# Proteins co-purifying with endogenously 9xFLAG-tagged RPL19 from human HEK293T cells

RPL19 (eL19) is a structural protein of the large (60S) ribosomal subunit. Here its gene was edited in human HEK293T cells so that the protein carries a C-terminal 9xFLAG tag at its natural expression level. Anti-FLAG affinity purifications from these cells were compared with the same purification from untagged parental cells to find proteins that co-purify with the tagged bait.

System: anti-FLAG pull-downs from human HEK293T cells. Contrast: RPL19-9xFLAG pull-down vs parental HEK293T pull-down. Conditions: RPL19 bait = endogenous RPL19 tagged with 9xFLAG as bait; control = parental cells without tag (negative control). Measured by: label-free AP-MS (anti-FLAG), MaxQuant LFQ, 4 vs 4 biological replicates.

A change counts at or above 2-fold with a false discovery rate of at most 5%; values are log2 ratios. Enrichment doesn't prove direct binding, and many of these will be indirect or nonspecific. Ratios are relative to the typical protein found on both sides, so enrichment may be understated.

Of 1652 proteins tested, 149 were enriched.

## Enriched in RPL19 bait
CCDC124: +3.8, 4/4 agree
EIF6: +3.7, 4/4 agree
NAP1L4: +2.8, 4/4 agree
RPL17: +2.8, 4/4 agree
RPL29: +2.5, 3/3 agree
NAP1L1: +2.4, 4/4 agree
RPL38: +2.3, 4/4 agree
GNL3: +2.2, 4/4 agree
KPNB1: +2.1, 4/4 agree
RPL14: +2.1, 4/4 agree
ABCF2: +2.0, 4/4 agree
CCDC50: +2.0, 4/4 agree
RPL37A: +2.0, 4/4 agree
RPL35: +1.9, 4/4 agree
RPL19: +1.9, 4/4 agree
EFHD2: +1.9, 4/4 agree
PPP1R18: +1.9, 4/4 agree
RPL27: +1.8, 4/4 agree
RPLP1: +1.8, 4/4 agree
RPL10A: +1.8, 4/4 agree
RPL9: +1.8, 4/4 agree
RPL32: +1.8, 4/4 agree
RPL24: +1.8, 4/4 agree
RPL10: +1.8, 4/4 agree
RPL36: +1.7, 4/4 agree
TPRN: +1.7, 4/4 agree
RPL5: +1.7, 4/4 agree
RPL22: +1.7, 4/4 agree
RPL13A: +1.7, 4/4 agree
NPM1: +1.7, 4/4 agree
RPL36A: +1.7, 4/4 agree
FAU: +1.7, 4/4 agree
RPL21: +1.6, 4/4 agree
RPL7: +1.6, 4/4 agree
RPL12: +1.6, 4/4 agree
RPL3: +1.6, 4/4 agree
RPL7A: +1.6, 4/4 agree
RPL18: +1.6, 4/4 agree
RPL35A: +1.6, 4/4 agree
RPL28: +1.6, 4/4 agree
RPL15: +1.6, 4/4 agree
RPL31: +1.6, 4/4 agree
RPLP2: +1.6, 4/4 agree
RPL13: +1.6, 4/4 agree
RPL6: +1.6, 4/4 agree
RPL4: +1.6, 4/4 agree
RPL23: +1.6, 4/4 agree
RPL8: +1.6, 4/4 agree
RPL26: +1.6, 4/4 agree
RPL34: +1.6, 4/4 agree
RPL23A: +1.6, 4/4 agree
RPL30: +1.5, 4/4 agree
RPLP0/RPLP0P6: +1.5, 4/4 agree
EPN2: +1.5, 4/4 agree
STAU1: +1.5, 4/4 agree
SERBP1: +1.5, 4/4 agree
RPL18A: +1.5, 4/4 agree
RPL11: +1.5, 4/4 agree
MYBBP1A: +1.5, 4/4 agree
RPL27A: +1.5, 4/4 agree
ATP2B4: +1.5, 4/4 agree
SLC2A1: +1.5, 4/4 agree
RPS15: +1.5, 4/4 agree
PPP1CB: +1.4, 4/4 agree
S100A10: +1.4, 4/4 agree
NOP2: +1.4, 4/4 agree
MYO18A: +1.4, 4/4 agree
RPS24: +1.4, 4/4 agree
TOM1L2: +1.4, 4/4 agree
KIF14: +1.4, 4/4 agree
RSL1D1: +1.4, 4/4 agree
AFAP1: +1.4, 4/4 agree
ARPC5: +1.3, 4/4 agree
GOT2: +1.3, 4/4 agree
ACTN4: +1.3, 4/4 agree
EEF2: +1.3, 4/4 agree
CGN: +1.3, 4/4 agree
TMEM11: +1.3, 4/4 agree
RPS12: +1.3, 4/4 agree
IQGAP1: +1.3, 4/4 agree
SPECC1L: +1.3, 4/4 agree
RPS20: +1.3, 4/4 agree
RPS25: +1.3, 4/4 agree
RPS17: +1.2, 4/4 agree
SIPA1L1: +1.2, 4/4 agree
CORO2A: +1.2, 4/4 agree
RPS23: +1.2, 4/4 agree
EFHD1: +1.2, 4/4 agree
SCAMP3: +1.2, 4/4 agree
RPS7: +1.2, 4/4 agree
RPS14: +1.2, 4/4 agree
SIPA1L3: +1.2, 4/4 agree
MAGI1: +1.2, 4/4 agree
DIMT1: +1.2, 4/4 agree
RPS5: +1.2, 4/4 agree
RPS3A: +1.2, 4/4 agree
PLS3: +1.2, 4/4 agree
RPS16: +1.2, 4/4 agree
RPS10/RPS10P5: +1.2, 4/4 agree
RPS21: +1.2, 4/4 agree
RPS28: +1.2, 4/4 agree
RPS27: +1.2, 4/4 agree
ARPC5L: +1.2, 4/4 agree
RPS3: +1.2, 4/4 agree
RACK1: +1.2, 4/4 agree
RPS9: +1.2, 4/4 agree
SLC19A1: +1.1, 4/4 agree
RPS18: +1.1, 4/4 agree
RPS15A: +1.1, 4/4 agree
RPS4X: +1.1, 4/4 agree
RPS2: +1.1, 4/4 agree
RPSA: +1.1, 4/4 agree
AIF1L: +1.1, 4/4 agree
DAPK1: +1.1, 4/4 agree
RPS8: +1.1, 4/4 agree
RPS11: +1.1, 4/4 agree
RPS13: +1.1, 4/4 agree
SDF2L1: +1.1, 4/4 agree
TES: +1.1, 4/4 agree
CPNE3: +1.1, 4/4 agree
LUZP1: +1.1, 4/4 agree
ABLIM1: +1.1, 4/4 agree
PNO1: +1.1, 4/4 agree
RPS19: +1.0, 4/4 agree
SQSTM1: +1.0, 4/4 agree
RPS6: +1.0, 4/4 agree
ARPC2: +1.0, 4/4 agree
EIF2S3/EIF2S3B: +1.0, 4/4 agree
TVP23C/TVP23B: +1.0, 2/2 agree
DRG1: +1.0, 4/4 agree
ARPC1B: +1.0, 4/4 agree
TJP1: +1.0, 4/4 agree
AMOTL1: +1.0, 4/4 agree
CAPZA1: +1.0, 4/4 agree
PDIA3: +1.0, 4/4 agree

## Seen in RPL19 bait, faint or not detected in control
NOP16: 4/4 replicates
ZNF622: 4/4 replicates
SRPK1: 4/4 replicates
ACTR3B: 4/4 replicates
UBE2O: 4/4 replicates
NEMF: 4/4 replicates
SRP72: 4/4 replicates
DBNL: 4/4 replicates
NAA15: 4/4 replicates
SBDS: 4/4 replicates
EXOSC9: 4/4 replicates
ZC3H15: 4/4 replicates
DHX57: 4/4 replicates
TIMM8A: 4/4 replicates

Besides many 60S ribosomal proteins, the enriched set includes factors that act on the large subunit during maturation and quality control, such as EIF6, ZNF622, GNL3, NOP16, SBDS and NEMF. A tagged core ribosomal protein brings down whole ribosomes and pre-ribosomes, so most enriched proteins are associated with the subunit rather than bound directly to RPL19.